# TROVE2, TROVE domain family, member 2, isoform CRA_b in Homo sapiens [A0A024R983]

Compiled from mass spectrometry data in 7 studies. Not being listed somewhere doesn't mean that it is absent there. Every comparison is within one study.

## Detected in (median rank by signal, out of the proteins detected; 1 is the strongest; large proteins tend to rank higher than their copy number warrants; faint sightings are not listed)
ReN-derived astrocytes	#430 of 2300 (1 study)
OKF6/TERT1 cells	#660 of 4100 (1 study)
NALM-6 cells	#980 of 8100 (1 study)
blood platelets	#1300 of 4100 (1 study)
brain microvascular endothelial cells	#1400 of 4400 (2 studies, 1300 to 1500)

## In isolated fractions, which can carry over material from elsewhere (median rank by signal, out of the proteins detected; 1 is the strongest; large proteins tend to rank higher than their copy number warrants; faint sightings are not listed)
NCI-H2081 cells, culture medium	#400 of 1400 (1 study)